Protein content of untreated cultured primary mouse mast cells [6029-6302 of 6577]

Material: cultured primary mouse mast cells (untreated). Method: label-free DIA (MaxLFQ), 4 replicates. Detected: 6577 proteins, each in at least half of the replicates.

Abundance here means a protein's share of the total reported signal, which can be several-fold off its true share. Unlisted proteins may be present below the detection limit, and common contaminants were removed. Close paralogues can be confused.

6029. Eri3 (ERI1 exoribonuclease 3) [4.3 ppm]
6030. Zfand1 (AN1-type zinc finger protein 1) [4.3 ppm]
6031. Tbc1d4 (TBC1 domain family member 4) [4.3 ppm]
6032. Fbh1 (F-box DNA helicase 1) [4.3 ppm]
6033. Znf768 (Zinc finger protein 768) [4.3 ppm]
6034. Uxt (Protein UXT) [4.3 ppm]
6035. Dis3l (DIS3-like exonuclease 1) [4.3 ppm]
6036. Tnfrsf1b (Tumor necrosis factor receptor superfamily member 1B) [4.3 ppm]
6037. Fuca2 (Plasma alpha-L-fucosidase) [4.3 ppm]
6038. Pip5k1a (Phosphatidylinositol 4-phosphate 5-kinase type-1 alpha) [4.3 ppm]
6039. Rpap2 (Putative RNA polymerase II subunit B1 CTD phosphatase Rpap2) [4.3 ppm]
6040. Mlst8 (Target of rapamycin complex subunit LST8) [4.3 ppm]
6041. Cracdl (Capping protein-inhibiting regulator of actin-like) [4.3 ppm]
6042. Gm45062 (UMAP1-MVP12-associated (UMA) domain-containing 1) [4.3 ppm]
6043. Kctd9 (BTB/POZ domain-containing protein KCTD9) [4.3 ppm]
6044. Eef1a2 (Elongation factor 1-alpha 2) [4.3 ppm]
6045. Phkb (Phosphorylase b kinase regulatory subunit beta) [4.3 ppm]
6046. Wdr6 (tRNA (34-2'-O)-methyltransferase regulator WDR6) [4.3 ppm]
6047. Spry4 (Protein sprouty homolog 4) [4.2 ppm]
6048. Zfx (Zinc finger X-chromosomal protein) [4.2 ppm]
6049. Fuca1 (Tissue alpha-L-fucosidase) [4.2 ppm]
6050. Apobec3 (DNA dC->dU-editing enzyme APOBEC-3) [4.2 ppm]
6051. Brca1 (Breast cancer type 1 susceptibility protein homolog) [4.2 ppm]
6052. Pinx1 (PIN2/TERF1-interacting telomerase inhibitor 1) [4.2 ppm]
6053. Hikeshi (Protein Hikeshi) [4.2 ppm]
6054. Zfp951 (Zinc finger protein 951) [4.2 ppm]
6055. Dipk1a (Divergent protein kinase domain 1A) [4.2 ppm]
6056. A930007A09Rik (RIKEN cDNA A930007A09 gene) [4.2 ppm]
6057. Dnaaf5 (Dynein axonemal assembly factor 5) [4.2 ppm]
6058. Rbm15b (Putative RNA-binding protein 15B) [4.2 ppm]
6059. Haus3 (HAUS augmin-like complex subunit 3) [4.2 ppm]
6060. Fig4 (Polyphosphoinositide phosphatase) [4.2 ppm]
6061. Mios (GATOR2 complex protein MIOS) [4.2 ppm]
6062. Entpd7 (Ectonucleoside triphosphate diphosphohydrolase 7) [4.2 ppm]
6063. Dcun1d3 (DCN1-like protein 3) [4.2 ppm]
6064. Aim2 (Interferon-inducible protein AIM2) [4.1 ppm]
6065. Thap11 (THAP domain-containing protein 11) [4.1 ppm]
6066. Qpctl (Glutaminyl-peptide cyclotransferase-like protein) [4.1 ppm]
6067. Sorbs3 (Vinexin) [4.1 ppm]
6068. Znf143 (Zinc finger protein 143) [4.1 ppm]
6069. Nid1 (Nidogen-1) [4.1 ppm]
6070. Zfp36 (mRNA decay activator protein ZFP36) [4.1 ppm]
6071. Nrde2 (Nuclear exosome regulator NRDE2) [4.1 ppm]
6072. Ttpal (Alpha-tocopherol transfer protein-like) [4.1 ppm]
6073. Mettl18 (Histidine protein methyltransferase 1 homolog) [4.1 ppm]
6074. Acad8 (Isobutyryl-CoA dehydrogenase, mitochondrial) [4.1 ppm]
6075. Dnajb5 (DnaJ homolog subfamily B member 5) [4.1 ppm]
6076. Kdm1b (Lysine-specific histone demethylase 1B) [4.1 ppm]
6077. Pex16 (Peroxisomal membrane protein PEX16) [4.1 ppm]
6078. Hes1 (Transcription factor HES-1) [4.1 ppm]
6079. Rbpj (Recombining binding protein suppressor of hairless) [4.1 ppm]
6080. Dmac2l (ATP synthase subunit s, mitochondrial) [4.1 ppm]
6081. Kntc1 (Kinetochore-associated protein 1) [4.1 ppm]
6082. 2900026A02Rik (RIKEN cDNA 2900026A02 gene) [4.1 ppm]
6083. Lmf1 (Lipase maturation factor 1) [4 ppm]
6084. Slc20a2 (Sodium-dependent phosphate transporter 2) [4 ppm]
6085. St3gal2 (CMP-N-acetylneuraminate-beta-galactosamide-alpha-2,3-sialyltransferase 2) [4 ppm]
6086. Hdhd5 (Haloacid dehalogenase-like hydrolase domain-containing 5) [4 ppm]
6087. Gfm2 (Ribosome-releasing factor 2, mitochondrial) [4 ppm]
6088. Cstf1 (Cleavage stimulation factor subunit 1) [4 ppm]
6089. Usp42 (Ubiquitin carboxyl-terminal hydrolase 42) [4 ppm]
6090. Axin1 (Axin-1) [4 ppm]
6091. Slc30a1 (Proton-coupled zinc antiporter SLC30A1) [4 ppm]
6092. Rpp25 (Ribonuclease P protein subunit p25) [4 ppm]
6093. Agtpbp1 (Cytosolic carboxypeptidase 1) [4 ppm]
6094. Bank1 (B-cell scaffold protein with ankyrin repeats) [4 ppm]
6095. Atg13 (Autophagy-related protein 13) [4 ppm]
6096. Dtnb (Dystrobrevin beta) [4 ppm]
6097. Cenpf (Centromere protein F) [4 ppm]
6098. L2hgdh (L-2-hydroxyglutarate dehydrogenase, mitochondrial) [4 ppm]
6099. Naip2 (Baculoviral IAP repeat-containing protein 1b) [4 ppm]
6100. St3gal4 (CMP-N-acetylneuraminate-beta-galactosamide-alpha-2,3-sialyltransferase 4) [3.9 ppm]
6101. Zbed3 (Zinc finger BED domain-containing protein 3) [3.9 ppm]
6102. Nol11 (Nucleolar protein 11) [3.9 ppm]
6103. Cenpx (Centromere protein X) [3.9 ppm]
6104. Wdr89 (WD repeat-containing protein 89) [3.9 ppm]
6105. Unc5b (Netrin receptor UNC5B) [3.9 ppm]
6106. Ptar1 (Protein prenyltransferase alpha subunit repeat-containing 1) [3.9 ppm]
6107. Lcor (Ligand-dependent corepressor) [3.9 ppm]
6108. Spdl1 (Protein Spindly) [3.9 ppm]
6109. Rabl3 (Rab-like protein 3) [3.9 ppm]
6110. A630001G21Rik (RIKEN cDNA A630001G21 gene) [3.9 ppm]
6111. Ascc1 (Activating signal cointegrator 1 complex subunit 1) [3.9 ppm]
6112. Coa3 (Cytochrome c oxidase assembly factor 3 homolog, mitochondrial) [3.9 ppm]
6113. Phf12 (PHD finger protein 12) [3.9 ppm]
6114. Prdm10 (PR domain zinc finger protein 10) [3.9 ppm]
6115. Tor3a (Torsin-3A) [3.9 ppm]
6116. Anks3 (Ankyrin repeat and SAM domain-containing protein 3) [3.9 ppm]
6117. Garre1 (Granule-associated Rac and RHOG effector 1) [3.9 ppm]
6118. Rab11fip4 (Rab11 family-interacting protein 4) [3.9 ppm]
6119. Poc5 (Centrosomal protein POC5) [3.9 ppm]
6120. Ggct (Gamma-glutamylcyclotransferase) [3.9 ppm]
6121. Col15a1 (Collagen alpha-1(XV) chain) [3.9 ppm]
6122. Aars2 (Alanine--tRNA ligase, mitochondrial) [3.9 ppm]
6123. Ak1 (Adenylate kinase isoenzyme 1) [3.9 ppm]
6124. Ofd1 (Centriole and centriolar satellite protein OFD1) [3.9 ppm]
6125. Slc25a17 (Peroxisomal membrane protein PMP34) [3.8 ppm]
6126. Leng1 (Leukocyte receptor cluster member 1 homolog) [3.8 ppm]
6127. Mgrn1 (E3 ubiquitin-protein ligase MGRN1) [3.8 ppm]
6128. Daxx (Death domain-associated protein 6) [3.8 ppm]
6129. Braf (Serine/threonine-protein kinase B-raf) [3.8 ppm]
6130. Sc5d (Lathosterol oxidase) [3.8 ppm]
6131. Insrr (Insulin receptor-related protein) [3.8 ppm]
6132. Mtif2 (Translation initiation factor IF-2, mitochondrial) [3.8 ppm]
6133. Fbxo9 (F-box only protein 9) [3.8 ppm]
6134. Txnrd2 (Thioredoxin reductase 2, mitochondrial) [3.8 ppm]
6135. Ctse (Cathepsin E) [3.8 ppm]
6136. Tmem175 (Endosomal/lysosomal proton channel TMEM175) [3.8 ppm]
6137. Atg4c (Cysteine protease ATG4C) [3.7 ppm]
6138. Ogfrl1 (Opioid growth factor receptor-like protein 1) [3.7 ppm]
6139. Slc30a6 (Zinc transporter 6) [3.7 ppm]
6140. Tanc1 (Protein TANC1) [3.7 ppm]
6141. Polr1e (DNA-directed RNA polymerase I subunit RPA49) [3.7 ppm]
6142. Zzz3 (ZZ-type zinc finger-containing protein 3) [3.7 ppm]
6143. Cnot6l (CCR4-NOT transcription complex subunit 6-like) [3.7 ppm]
6144. Kif21b (Kinesin-like protein KIF21B) [3.7 ppm]
6145. Ptpn21 (Tyrosine-protein phosphatase non-receptor type 21) [3.7 ppm]
6146. 5730455P16Rik (RIKEN cDNA 5730455P16 gene) [3.7 ppm]
6147. BC004004 (cDNA sequence BC004004) [3.7 ppm]
6148. Mthfsd (Methenyltetrahydrofolate synthase domain-containing protein) [3.7 ppm]
6149. Shpk (Sedoheptulokinase) [3.7 ppm]
6150. Uvssa (UV-stimulated scaffold protein A) [3.7 ppm]
6151. Nadk2 (NAD kinase 2, mitochondrial) [3.7 ppm]
6152. Qsox2 (Sulfhydryl oxidase 2) [3.7 ppm]
6153. Hsd3b7 (3 beta-hydroxysteroid dehydrogenase type 7) [3.7 ppm]
6154. Mrpl2 (Large ribosomal subunit protein uL2m) [3.7 ppm]
6155. Tmem184b (Transmembrane protein 184B) [3.7 ppm]
6156. Irf5 (Interferon regulatory factor 5) [3.6 ppm]
6157. Setd1b (Histone-lysine N-methyltransferase SETD1B) [3.6 ppm]
6158. Cant1 (Soluble calcium-activated nucleotidase 1) [3.6 ppm]
6159. Acap3 (ArfGAP with coiled-coil, ankyrin repeat and PH domains 3) [3.6 ppm]
6160. Golm2 (Protein GOLM2) [3.6 ppm]
6161. Adat2 (tRNA-specific adenosine deaminase 2) [3.6 ppm]
6162. Lrrc8b (Volume-regulated anion channel subunit LRRC8B) [3.6 ppm]
6163. Icmt (Protein-S-isoprenylcysteine O-methyltransferase) [3.6 ppm]
6164. Tpsab1 (Tryptase) [3.6 ppm]
6165. Isca1 (Iron-sulfur cluster assembly 1 homolog, mitochondrial) [3.6 ppm]
6166. Surf1 (Surfeit locus protein 1) [3.6 ppm]
6167. Suz12 (Polycomb protein Suz12) [3.6 ppm]
6168. Foxj2 (Forkhead box protein J2) [3.6 ppm]
6169. Znf629 (Zinc finger protein 629) [3.6 ppm]
6170. Mier3 (Mesoderm induction early response protein 3) [3.6 ppm]
6171. Nup210 (Nuclear pore membrane glycoprotein 210) [3.6 ppm]
6172. Septin6 (Septin-6) [3.6 ppm]
6173. Kctd5 (BTB/POZ domain-containing protein KCTD5) [3.6 ppm]
6174. Cfap20 (Cilia- and flagella-associated protein 20) [3.6 ppm]
6175. Klhl22 (Kelch-like protein 22) [3.6 ppm]
6176. Rsl24d1 (Probable ribosome biogenesis protein RLP24) [3.6 ppm]
6177. Rubcn (Run domain Beclin-1-interacting and cysteine-rich domain-containing protein) [3.6 ppm]
6178. Macrod1 (ADP-ribose glycohydrolase MACROD1) [3.5 ppm]
6179. Slc25a35 (Solute carrier family 25 member 35) [3.5 ppm]
6180. Dsn1 (Kinetochore-associated protein DSN1 homolog) [3.5 ppm]
6181. Muc13 (Mucin-13) [3.5 ppm]
6182. Gp5 (Platelet glycoprotein V) [3.5 ppm]
6183. Tpgs1 (Tubulin polyglutamylase complex subunit 1) [3.5 ppm]
6184. Selenom (Selenoprotein M) [3.5 ppm]
6185. Rrp7a (Ribosomal RNA-processing protein 7 homolog A) [3.5 ppm]
6186. Coq8b (Atypical kinase COQ8B, mitochondrial) [3.5 ppm]
6187. Psmg4 (Proteasome assembly chaperone 4) [3.5 ppm]
6188. Clptm1l (Lipid scramblase CLPTM1L) [3.5 ppm]
6189. Nom1 (Nucleolar MIF4G domain-containing protein 1) [3.5 ppm]
6190. Elmod2 (ELMO domain-containing protein 2) [3.5 ppm]
6191. Rnf34 (E3 ubiquitin-protein ligase RNF34) [3.5 ppm]
6192. Traf2 (TNF receptor-associated factor 2) [3.5 ppm]
6193. Dcaf13 (DDB1- and CUL4-associated factor 13) [3.5 ppm]
6194. Slc25a40 (Mitochondrial glutathione transporter SLC25A40) [3.5 ppm]
6195. Tmem127 (Transmembrane protein 127) [3.5 ppm]
6196. Tmc6 (Transmembrane channel-like protein 6) [3.4 ppm]
6197. Rsrp1 (Arginine/serine-rich protein 1) [3.4 ppm]
6198. Selenoh (Selenoprotein H) [3.4 ppm]
6199. Slx4 (Structure-specific endonuclease subunit SLX4) [3.4 ppm]
6200. Mtm1 (Myotubularin) [3.4 ppm]
6201. Pank3 (Pantothenate kinase 3) [3.4 ppm]
6202. Zmynd11 (Zinc finger MYND domain-containing protein 11) [3.4 ppm]
6203. Rab28 (Ras-related protein Rab-28) [3.4 ppm]
6204. Nabp1 (SOSS complex subunit B2) [3.4 ppm]
6205. Ergic1 (Endoplasmic reticulum-Golgi intermediate compartment protein 1) [3.4 ppm]
6206. Tnrc6a (Trinucleotide repeat-containing gene 6A protein) [3.4 ppm]
6207. Thap4 (Peroxynitrite isomerase THAP4) [3.4 ppm]
6208. Samd14 (Sterile alpha motif domain-containing protein 14) [3.4 ppm]
6209. Ap4e1 (AP-4 complex subunit epsilon-1) [3.4 ppm]
6210. Vwf (von Willebrand factor) [3.4 ppm]
6211. Ccdc28a (Coiled-coil domain-containing 28A) [3.4 ppm]
6212. Zwint (Outer kinetochore KNL1 complex subunit ZWINT) [3.4 ppm]
6213. Cnrip1 (CB1 cannabinoid receptor-interacting protein 1) [3.4 ppm]
6214. Tdrkh (Tudor and KH domain-containing protein) [3.4 ppm]
6215. Vps13d (Vacuolar protein sorting 13D) [3.4 ppm]
6216. Med27 (Mediator of RNA polymerase II transcription subunit 27) [3.4 ppm]
6217. Ctc1 (CST complex subunit CTC1) [3.4 ppm]
6218. Clcn6 (H(+)/Cl(-) exchange transporter 6) [3.4 ppm]
6219. Rpusd1 (RNA pseudouridylate synthase domain-containing protein 1) [3.4 ppm]
6220. Senp1 (Sentrin-specific protease 1) [3.4 ppm]
6221. Ect2 (Protein ECT2) [3.3 ppm]
6222. Abi2 (Abl interactor 2) [3.3 ppm]
6223. Sap30 (Histone deacetylase complex subunit SAP30) [3.3 ppm]
6224. Clic4 (Chloride intracellular channel protein 4) [3.3 ppm]
6225. Tmco1 (Calcium load-activated calcium channel) [3.3 ppm]
6226. Pigo (GPI ethanolamine phosphate transferase 3, catalytic subunit) [3.3 ppm]
6227. Supt20h (Transcription factor SPT20 homolog) [3.3 ppm]
6228. Cyb5d2 (Neuferricin) [3.3 ppm]
6229. Snx13 (Sorting nexin-13) [3.3 ppm]
6230. Pcnx3 (Pecanex-like protein 3) [3.3 ppm]
6231. Tecpr2 (Tectonin beta-propeller repeat-containing 2) [3.3 ppm]
6232. Foxo4 (Forkhead box protein O4) [3.3 ppm]
6233. Agpat2 (1-acyl-sn-glycerol-3-phosphate acyltransferase beta) [3.3 ppm]
6234. Ptcd1 (Pentatricopeptide repeat-containing protein 1, mitochondrial) [3.3 ppm]
6235. P2ry14 (P2Y purinoceptor 14) [3.3 ppm]
6236. Kdm5c (Lysine-specific demethylase 5C) [3.3 ppm]
6237. Megf9 (Multiple epidermal growth factor-like domains protein 9) [3.3 ppm]
6238. Hsdl1 (Inactive hydroxysteroid dehydrogenase-like protein 1) [3.3 ppm]
6239. Chchd7 (Coiled-coil-helix-coiled-coil-helix domain-containing protein 7) [3.3 ppm]
6240. Ino80c (INO80 complex subunit C) [3.3 ppm]
6241. Tfcp2 (Alpha-globin transcription factor CP2) [3.3 ppm]
6242. Atm (Serine-protein kinase ATM) [3.3 ppm]
6243. Slc35c2 (Solute carrier family 35 member C2) [3.3 ppm]
6244. Slc33a1 (Acetyl-coenzyme A transporter 1) [3.3 ppm]
6245. Ednra (Endothelin-1 receptor) [3.2 ppm]
6246. Sos2 (Son of sevenless homolog 2) [3.2 ppm]
6247. Msl2 (E3 ubiquitin-protein ligase MSL2) [3.2 ppm]
6248. Msl3 (MSL complex subunit 3) [3.2 ppm]
6249. Guf1 (Translation factor Guf1, mitochondrial) [3.2 ppm]
6250. Hck (Tyrosine-protein kinase HCK) [3.2 ppm]
6251. Dpp8 (Dipeptidyl peptidase 8) [3.2 ppm]
6252. Trim3 (Tripartite motif-containing protein 3) [3.2 ppm]
6253. Znf318 (Zinc finger protein 318) [3.2 ppm]
6254. Rad1 (Cell cycle checkpoint protein RAD1) [3.2 ppm]
6255. Acd (Adrenocortical dysplasia protein) [3.2 ppm]
6256. Ganc (Neutral alpha-glucosidase C) [3.2 ppm]
6257. Rnf10 (E3 ubiquitin-protein ligase RNF10) [3.2 ppm]
6258. Jagn1 (Protein jagunal homolog 1) [3.1 ppm]
6259. Heatr5a (HEAT repeat-containing protein 5A) [3.1 ppm]
6260. Cish (Cytokine-inducible SH2-containing protein) [3.1 ppm]
6261. Pex6 (Peroxisomal ATPase PEX6) [3.1 ppm]
6262. Trabd (TraB domain-containing protein) [3.1 ppm]
6263. Arhgap15 (Rho GTPase-activating protein 15) [3.1 ppm]
6264. Hspbap1 (HSPB1-associated protein 1) [3.1 ppm]
6265. Mt2 (Metallothionein-2) [3.1 ppm]
6266. Mcrs1 (Microspherule protein 1) [3.1 ppm]
6267. Stk16 (Serine/threonine-protein kinase 16) [3.1 ppm]
6268. Tnfsf8 (Tumor necrosis factor ligand superfamily member 8) [3.1 ppm]
6269. Ints11 (Integrator complex subunit 11) [3.1 ppm]
6270. Plod1 (Procollagen-lysine,2-oxoglutarate 5-dioxygenase 1) [3.1 ppm]
6271. Fanci (Fanconi anemia group I protein homolog) [3.1 ppm]
6272. Xxylt1 (Xyloside xylosyltransferase 1) [3 ppm]
6273. Tmco3 (Transmembrane and coiled-coil domain-containing protein 3) [3 ppm]
6274. Wdr47 (WD repeat-containing protein 47) [3 ppm]
6275. Tasor2 (Protein TASOR 2) [3 ppm]
6276. Nek4 (Serine/threonine-protein kinase Nek4) [3 ppm]
6277. Thumpd2 (U6 snRNA (guanine-N(2))-methyltransferase THUMPD2) [3 ppm]
6278. Gba2 (Non-lysosomal glucosylceramidase) [3 ppm]
6279. Usp36 (Ubiquitin carboxyl-terminal hydrolase 36) [3 ppm]
6280. Fas (Tumor necrosis factor receptor superfamily member 6) [3 ppm]
6281. Tmem94 (Transmembrane protein 94) [3 ppm]
6282. Cdk19 (Cyclin-dependent kinase 19) [3 ppm]
6283. Pex26 (Peroxisome assembly protein 26) [3 ppm]
6284. Mapkbp1 (Mitogen-activated protein kinase-binding protein 1) [3 ppm]
6285. Depdc7 (DEP domain-containing protein 7) [3 ppm]
6286. Pwwp2b (PWWP domain-containing protein 2B) [3 ppm]
6287. Relt (Tumor necrosis factor receptor superfamily member 19L) [3 ppm]
6288. Aff1 (AF4/FMR2 family member 1) [3 ppm]
6289. Setdb2 (Histone-lysine N-methyltransferase SETDB2) [2.9 ppm]
6290. Osbpl1a (Oxysterol-binding protein-related protein 1) [2.9 ppm]
6291. Ten1 (CST complex subunit TEN1) [2.9 ppm]
6292. Elac1 (Zinc phosphodiesterase ELAC protein 1) [2.9 ppm]
6293. Stau2 (Double-stranded RNA-binding protein Staufen homolog 2) [2.9 ppm]
6294. Rest (RE1-silencing transcription factor) [2.9 ppm]
6295. Castor1 (Cytosolic arginine sensor for mTORC1 subunit 1) [2.9 ppm]
6296. Mrps10 (Small ribosomal subunit protein uS10m) [2.9 ppm]
6297. Chad (Chondroadherin) [2.9 ppm]
6298. Tut4 (Terminal uridylyltransferase 4) [2.9 ppm]
6299. 1110059E24Rik (RIKEN cDNA 1110059E24 gene) [2.9 ppm]
6300. Adat3 (Probable inactive tRNA-specific adenosine deaminase-like protein 3) [2.9 ppm]
6301. Serpine1 (Plasminogen activator inhibitor 1) [2.9 ppm]
6302. Gxylt1 (Glucoside xylosyltransferase 1) [2.9 ppm]